## KRT18 – Keratin, type I cytoskeletal 18, Homo sapiens [P05783] (entries 1 to 250 of 1250)

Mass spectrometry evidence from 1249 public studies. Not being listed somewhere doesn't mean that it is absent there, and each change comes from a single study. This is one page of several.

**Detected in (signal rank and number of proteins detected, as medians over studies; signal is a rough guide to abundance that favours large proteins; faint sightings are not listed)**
patient-derived tumoroids  no. 1 of 6600 (1 study)
exocrine pancreas parenchyma  no. 1 of 2500 (1 study)
enteroids  no. 2 of 6300 (1 study)
maternal-fetal contact region  no. 1 of 1200 (1 study)
embryo  no. 1 of 1200 (1 study)
H226 cells  no. 2 of 3100 (1 study)
iPSC-derived cardiac cells  no. 3 of 6800 (1 study)
jejunal enteroids  no. 3 of 6700 (1 study)
A549-ACE2 cells (Homo sapiens with Severe acute respiratory syndrome-related coronavirus)  no. 3 of 5700 (1 study)
MKN45 cells  no. 2 of 2400 (1 study)
NUGC-4 cells  no. 2 of 2300 (1 study)
SU.86.86 cells  no. 4 of 7900 (1 study)
H441 cells  no. 4 of 7600 (3 studies, 3 to 15)
gastric cancer cell lines  no. 4 of 7500 (1 study)
MCF7 cells  no. 3 of 4100 (38 studies, middle half 2 to 5)
NCI-H1568 cells  no. 4 of 7200 (1 study)
LS180 cells  no. 5 of 11000 (1 study)
HPAF-II cells  no. 3 of 3800 (2 studies)
OE19 cells  no. 3 of 3200 (1 study)
A549 cells (Homo sapiens with Influenza A virus)  no. 4 of 7100 (4 studies, 3 to 8)
Panc 10.05 cells  no. 4 of 5500 (1 study)
prostate tumor orthograft (Homo sapiens with Mus musculus)  no. 3 of 3000 (1 study)
ACH-3P cells  no. 3 of 2600 (1 study)
A549-hACE2 cells (Homo sapiens with Severe acute respiratory syndrome coronavirus 2)  no. 5 of 6700 (1 study)
A549-hACE2 cells  no. 5 of 6700 (1 study)
BT12 cells  no. 3 of 2400 (1 study)
GP2d cells  no. 5 of 6200 (1 study)
Calu-3 cells  no. 6 of 7400 (2 studies, 5 to 6)
1411H cells  no. 3 of 2100 (1 study)
intestinal epithelial cell monolayers  no. 5 of 5500 (1 study)
A549 cells (Homo sapiens with Influenza B virus)  no. 5 of 5300 (1 study)
SNU-C5 cells (Homo sapiens with Escherichia coli)  no. 7 of 9100 (1 study)
SW1463 cells  no. 7 of 8600 (1 study)
Caco-2 cells (Homo sapiens with Severe acute respiratory syndrome coronavirus 2)  no. 6 of 5100 (4 studies, 2 to 11)
SNU-C5 cells  no. 7 of 8000 (1 study)
exocrine pancreas  no. 6 of 5800 (2 studies, 4 to 8)
AsPC-1 cells  no. 5 of 4000 (3 studies, 4 to 11)
PL45 cells  no. 4 of 2500 (1 study)
Capan-2 cells  no. 4 of 2400 (3 studies, 3 to 5)
A549 cells (Homo sapiens with Severe acute respiratory syndrome coronavirus 2)  no. 6 of 4100 (4 studies, 2 to 7)
LS1034 cells  no. 8 of 7900 (1 study)
3D intestinal model  no. 3 of 1100 (1 study)
ileal surface epithelium  no. 3 of 1100 (1 study)
colon goblet cells  no. 8 of 6800 (1 study)
Calu-3 cells (Homo sapiens with Severe acute respiratory syndrome coronavirus 2)  no. 8 of 7400 (4 studies, 6 to 16)
A549 cells  no. 8 of 6200 (31 studies, middle half 4 to 18)
C3A cells  no. 6 of 3400 (1 study)
BT-20 cells  no. 8 of 6000 (2 studies, 3 to 13)
colon organoids  no. 6 of 3300 (3 studies, 1 to 9)
MCF7 and T47D cells  no. 9 of 7400 (1 study)
MSTO-211H spheroids  no. 2 of 360 (1 study)
RERF-LC-KJ cells  no. 6 of 3300 (1 study)
PSN1 cells  no. 10 of 8900 (1 study)
KM12SM cells  no. 9 of 6700 (1 study)
HT-29 cells  no. 10 of 7100 (6 studies, 4 to 77)
pancreatic duct-like organoids  no. 8 of 5200 (2 studies, 8 to 9)
H4 neuroglioma cells  no. 7 of 3500 (1 study)
metastatic pancreatic ductal adenocarcinoma tumor  no. 10 of 7000 (1 study)
trophoblast stem cells  no. 8 of 4400 (1 study)
KM12C cells  no. 10 of 6800 (1 study)
T47D cells  no. 8 of 4300 (8 studies, middle half 6 to 11)
HSC-6 cells  no. 7 of 3200 (1 study)
PNT1A cells  no. 9 of 5300 (1 study)
SW620 cells  no. 10 of 6500 (5 studies, 2 to 21)
cholangiocytes  no. 11 of 7500 (1 study)
MKN cells  no. 6 of 2200 (1 study)
cultured cancer cells  no. 12 of 8300 (1 study)
transplanted colon organoids  no. 9 of 4700 (1 study)
colorectal adenoma  no. 10 of 5200 (2 studies, 8 to 11)
SW480 and SW620 cells  no. 8 of 3700 (1 study)
A431 cells  no. 12 of 6200 (4 studies, 4 to 2300)
nasal epithelium ALI culture  no. 10 of 4300 (1 study)
KURAMOCHI cells  no. 11 of 5100 (1 study)
SK-BR-3 cells  no. 12 of 5600 (3 studies, 8 to 84)
EGI-1 cells  no. 13 of 5800 (1 study)
SW480 cells  no. 14 of 6700 (8 studies, middle half 8 to 32)
Ishikawa cells  no. 11 of 3900 (1 study)
SUIT-2 cells  no. 8 of 2300 (2 studies, 6 to 11)
liver metastasis  no. 15 of 7000 (1 study)
AGS cells  no. 13 of 5300 (3 studies, 10 to 18)
pancreatic islets  no. 12 of 4100 (4 studies, 1 to 82)
HPAC cells  no. 9 of 2400 (3 studies, 3 to 9)
endometrial organoids  no. 6 of 1100 (1 study)
ovarian tumor  no. 16 of 7300 (3 studies, 13 to 130)
PANC-1 cells  no. 12 of 3800 (10 studies, middle half 9 to 27)
RCC4 cells  no. 15 of 6300 (1 study)
placenta barrier model  no. 16 of 7000 (1 study)
H1944 cells  no. 10 of 2700 (1 study)
3D intestinal model (Homo sapiens with Entamoeba histolytica)  no. 7 of 1200 (1 study)
Huh7 cells (Homo sapiens with Severe acute respiratory syndrome coronavirus 2)  no. 16 of 5900 (2 studies, 14 to 17)
trophectoderm-like cells  no. 19 of 8600 (1 study)
EBC-1 cells  no. 14 of 5000 (2 studies, 3 to 26)
colorectal cancer organoids  no. 14 of 4600 (4 studies, 2 to 55)
Caco-2 cells  no. 14 of 4500 (7 studies, 2 to 98)
Huh7 cells (Homo sapiens with SARS coronavirus)  no. 17 of 6500 (1 study)
embryoid bodies  no. 18 of 7200 (1 study)
nasal epithelium ALI culture (Homo sapiens with Severe acute respiratory syndrome coronavirus 2)  no. 14 of 4300 (1 study)
Huh7 cells  no. 18 of 6900 (13 studies, middle half 5 to 22)
NCM460 cells  no. 8 of 1300 (1 study)
HUVEC-CS cells  no. 17 of 5900 (1 study)
cancer cell lines  no. 18 of 6600 (1 study)
kidney tubules  no. 16 of 5000 (1 study)
NCI-H1975 cells  no. 17 of 5500 (2 studies, 12 to 22)
LS174T cells  no. 16 of 4700 (2 studies, 14 to 18)
small airway  no. 12 of 2600 (1 study)
induced hepatocytes  no. 18 of 5900 (1 study)
honeycomb cyst airway  no. 14 of 3500 (1 study)
trophectoderm stem cells  no. 13 of 3000 (1 study)
A549 cells (Homo sapiens with Simian adenovirus Y25 with Severe acute respiratory syndrome coronavirus 2)  no. 19 of 6400 (1 study)
prostate cancer organoids  no. 20 of 7100 (1 study)
intestinal organoid monolayers (Homo sapiens with microbial community)  no. 19 of 6300 (1 study)
epithelium overlying fibroblastic foci  no. 12 of 2500 (1 study)
SUIT-2.028 cells  no. 10 of 1700 (1 study)
A1847 cells  no. 16 of 4400 (1 study)
low-grade serous ovarian carcinoma cell lines  no. 18 of 5500 (1 study)
OECM-1 cells  no. 20 of 6700 (1 study)
JHOC-5 cells  no. 21 of 6900 (2 studies, 17 to 25)
Huh7 cells (Homo sapiens with MERS coronavirus)  no. 21 of 6900 (1 study)
NIH:OVCAR-3 cells  no. 18 of 4900 (1 study)
H1688 cells  no. 12 of 2200 (1 study)
cytotrophoblast progenitor cells  no. 14 of 2900 (1 study)
OVCAR-3 cells  no. 23 of 7300 (3 studies, 10 to 28)
ARPE-19 cells  no. 22 of 6600 (2 studies, 10 to 34)
NUGC cells  no. 13 of 2200 (1 study)
placental villi  no. 16 of 3200 (1 study)
rectal cancer  no. 18 of 4000 (1 study)
pancreas  no. 17 of 3600 (6 studies, 7 to 24)
EA.hy926 cells  no. 26 of 7900 (2 studies, 21 to 30)
mammary epithelial and breast cancer cell lines  no. 19 of 4300 (1 study)
DLD-1 cells  no. 20 of 4600 (7 studies, 4 to 24)
luminal progenitor cells  no. 23 of 5800 (1 study)
BPH1 cells  no. 12 of 1600 (1 study)
CaOV3 cells  no. 22 of 5000 (1 study)
CFPAC-1 cells  no. 14 of 2200 (2 studies, 13 to 16)
MIA PaCa-2 cells  no. 22 of 5000 (12 studies, middle half 16 to 27)
NCI-H23 cells  no. 23 of 5400 (2 studies)
hepatocyte spheroids  no. 18 of 3200 (3 studies, 8 to 26)
pancreatic tumor epithelium  no. 18 of 3200 (1 study)
bronchial epithelial cells (Homo sapiens with Severe acute respiratory syndrome coronavirus 2)  no. 24 of 5400 (1 study)
liver spheroids  no. 20 of 3700 (2 studies, 3 to 37)
HepAD38 cells  no. 22 of 4400 (1 study)
A549 cells (Homo sapiens with Human adenovirus C serotype 5)  no. 25 of 5600 (1 study)
DU145 cells  no. 26 of 6200 (2 studies, 23 to 30)
KM12 cells  no. 25 of 5500 (2 studies, 11 to 39)
iPSC-derived myoblasts  no. 26 of 5700 (1 study)
iPSC-derived podocytes  no. 21 of 3400 (1 study)
SCC13 cells  no. 24 of 4400 (1 study)
lentoid bodies  no. 34 of 8700 (1 study)
hESC-derived organoids  no. 31 of 7200 (1 study)
Hep3B2.1-7 cells  no. 30 of 6600 (1 study)
HCT116 cells  no. 27 of 5300 (33 studies, middle half 19 to 50)
OVCAR-8 cells  no. 29 of 6000 (3 studies, 17 to 33)
colorectal tumor  no. 24 of 4000 (5 studies, 14 to 140)
T24 cells  no. 25 of 4400 (4 studies, 12 to 350)
BT-474 cells  no. 29 of 5800 (4 studies, 11 to 54)
A549-ACE2 cells (Homo sapiens with Severe acute respiratory syndrome coronavirus 2)  no. 29 of 5700 (3 studies, 3 to 66)
intrahepatic cholangiocarcinoma cell lines  no. 20 of 2700 (1 study)
HepG2 cells  no. 30 of 5800 (21 studies, middle half 17 to 52)
jejunal mucosa  no. 32 of 6400 (1 study)
SCC61 cells  no. 23 of 3300 (1 study)
limbal epithelial stem cells  no. 26 of 4100 (1 study)
BeWo b30 cells  no. 26 of 4000 (1 study)
RMG-1 cells  no. 21 of 2500 (1 study)
Patu-T cells  no. 22 of 2800 (1 study)
LNCaP AI cells  no. 35 of 6700 (1 study)
stem cell-derived islets  no. 30 of 4700 (1 study)
iPSC-derived endothelial cells  no. 36 of 6700 (1 study)
TT cells  no. 40 of 8100 (1 study)
colon cancer cells  no. 35 of 6100 (1 study)
A549-ACE2 cells  no. 34 of 5700 (3 studies, 3 to 77)
HCC38 cells  no. 14 of 960 (1 study)
2102Ep cells  no. 26 of 3200 (1 study)
CuFi-5 cells  no. 28 of 3700 (1 study)
hepatocytes  no. 28 of 3500 (7 studies, 9 to 55)
bronchial epithelial cells (Homo sapiens with Severe acute respiratory syndrome-related coronavirus)  no. 35 of 5400 (1 study)
thyroid gland  no. 30 of 4000 (3 studies, 24 to 45)
pancreatic cancer cells  no. 40 of 7000 (2 studies, 10 to 70)
urinary bladder  no. 19 of 1600 (1 study)
ABC-1 cells  no. 28 of 3300 (1 study)
prostate tumor xenograft  no. 19 of 1500 (1 study)
HCC1937 cells  no. 32 of 4100 (1 study)
MCF7-TR cells  no. 18 of 1300 (1 study)
ileum  no. 30 of 3500 (1 study)
MDA-MB-468 cells  no. 38 of 5600 (5 studies, 24 to 53)
placental villi (Homo sapiens with Zika virus)  no. 29 of 3200 (1 study)
NT2 cells  no. 40 of 6100 (2 studies, 36 to 44)
chorionic villi  no. 18 of 1100 (2 studies, 6 to 30)
SW48 cells  no. 31 of 3400 (1 study)
olfactory mucosa  no. 31 of 3300 (1 study)
iPSC-derived cardiomyocytes  no. 36 of 4600 (8 studies, middle half 26 to 89)
HBEC3-KT cells  no. 37 of 4600 (1 study)
lung airway cells  no. 21 of 1500 (1 study)
H1975 cells  no. 30 of 3000 (1 study)
Huh1 cells  no. 42 of 5900 (2 studies, 13 to 72)
pancreatic β-like cell spheroids  no. 27 of 2400 (1 study)
liver  no. 38 of 4700 (21 studies, middle half 28 to 120)
lymph node  no. 25 of 2000 (1 study)
intestinal organoids  no. 20 of 1200 (2 studies, 19 to 20)
A431/CCKBR cells  no. 34 of 3500 (1 study)
pancreatic ductal adenocarcinoma cells  no. 22 of 1400 (1 study)
NCI-H660 cells  no. 57 of 9500 (1 study)
MFM223 and MDA-MB-231 cells  no. 49 of 6900 (1 study)
N/TERT-1 keratinocytes  no. 49 of 6900 (1 study)
SiHa cells (Homo sapiens with Human papillomavirus type 16)  no. 38 of 3900 (1 study)
Huh-7 Lunet cells  no. 32 of 2700 (1 study)
NCI-H1650 cells  no. 36 of 3300 (1 study)
CHME3 cells  no. 39 of 3800 (1 study)
ascending colon  no. 31 of 2300 (1 study)
SKOV3-IP1 cells  no. 52 of 6300 (1 study)
breast tumor  no. 36 of 3100 (8 studies, middle half 24 to 100)
colon  no. 40 of 3500 (10 studies, middle half 24 to 53)
KM12L4a cells  no. 50 of 5600 (1 study)
placenta  no. 27 of 1600 (3 studies, 18 to 390)
lung alveoli  no. 28 of 1700 (1 study)
lung tumor  no. 47 of 4700 (5 studies, 21 to 190)
OKF6/TERT1 cells  no. 46 of 4100 (1 study)
SNU-475 cells  no. 23 of 1000 (1 study)
OVSAHO cells  no. 51 of 5000 (1 study)
alveolar type 2 epithelial cells  no. 37 of 2600 (1 study)
SK-HEP-1 cells  no. 44 of 3600 (1 study)
H292 cells  no. 30 of 1700 (1 study)
A-498 cells  no. 64 of 7400 (1 study)
MCF10A cells  no. 44 of 3400 (11 studies, middle half 34 to 110)
HPDE cells  no. 38 of 2500 (1 study)
bronchial epithelial cells  no. 46 of 3700 (3 studies, 11 to 49)
pancreatic neuroendocrine neoplasm  no. 65 of 7000 (1 study)
KYSE-270 cells  no. 71 of 8300 (1 study)
hTERT RPE-1 cells  no. 66 of 7100 (3 studies, 23 to 250)
tumor  no. 63 of 6200 (1 study)
CHP-212 cells  no. 35 of 1900 (1 study)
pancreatic cancer cell lines  no. 48 of 3500 (1 study)
lung adenocarcinoma cells  no. 61 of 5600 (3 studies, 2 to 81)
nasal mucosa  no. 40 of 2400 (2 studies, 34 to 46)
Hs 766T cells  no. 40 of 2400 (2 studies, 30 to 50)
tumor interstitial fluid  no. 39 of 2200 (1 study)
cervical squamous cell carcinoma cells  no. 66 of 6300 (1 study)
kidney tubular epithelial cells  no. 80 of 9200 (1 study)
pancreatic tumor  no. 60 of 5100 (4 studies, 41 to 84)
epithelial cells  no. 46 of 2900 (1 study)
small intestine epithelium  no. 26 of 890 (1 study)
HEK293A cells  no. 59 of 4400 (1 study)
HaCaT cells  no. 41 of 2100 (9 studies, middle half 38 to 81)
SNU-387 cells  no. 72 of 6300 (2 studies, 66 to 77)
pancreatic stroma  no. 41 of 2000 (1 study)
terminal ileum  no. 36 of 1500 (1 study)
embryonic stem cells  no. 78 of 7100 (6 studies, 26 to 500)
VL-17A cells  no. 73 of 6100 (1 study)
primary hepatocytes  no. 66 of 4900 (3 studies, 58 to 150)
SW1990 cells  no. 79 of 7000 (1 study)
jejunal enterocytes  no. 75 of 6200 (1 study)